== Nanos-type domain-containing protein (nos-3), Caenorhabditis elegans ==

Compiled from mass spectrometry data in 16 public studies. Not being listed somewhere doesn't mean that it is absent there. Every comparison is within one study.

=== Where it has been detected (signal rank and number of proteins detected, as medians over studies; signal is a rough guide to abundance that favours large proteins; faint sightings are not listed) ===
* gonad; rank 1100 of 2500 (1 study)
* whole animal; rank 1700 of 5000 (3 studies, 1600 to 2500)
* whole organism; rank 2000 of 4500 (5 studies, 920 to 3100)
* whole body; rank 2200 of 4900 (4 studies, 1200 to 2400)
* young adult; rank 3200 of 5400 (1 study)

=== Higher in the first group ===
* whole adult C. elegans worms; day 5 vs day 1 of adulthood, wild type: 2.4-fold (n=4)
* whole adult C. elegans worms; daf-2(e1370) vs wild type, both at day 15 of adulthood: 2.3-fold (n=4)

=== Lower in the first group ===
* single whole aged Caenorhabditis elegans worms; mobility class C vs mobility class A: 2-fold (n=10)

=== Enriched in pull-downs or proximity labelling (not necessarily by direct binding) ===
* RNA pull-downs from UV-crosslinked young adult Caenorhabditis elegans lysates; gld-1::gfp mRNA pulldown vs no-target control: quantified only in gld-1::gfp mRNA (n=3)
* oligo(dT) pull-downs from young adult wild-type Caenorhabditis elegans worms; UV-crosslinked vs non-crosslinked oligo(dT) capture, wild type: 25-fold (n=2)
* oligo(dT) pull-downs from young adult vhl-1(ok161) mutant Caenorhabditis elegans worms; UV-crosslinked vs non-crosslinked oligo(dT) capture, vhl-1(ok161) mutant: 16-fold (n=2)

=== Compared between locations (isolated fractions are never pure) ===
* Caenorhabditis elegans; gonad vs intestine, tissue pooled from five worms: 7.6-fold higher (n=4)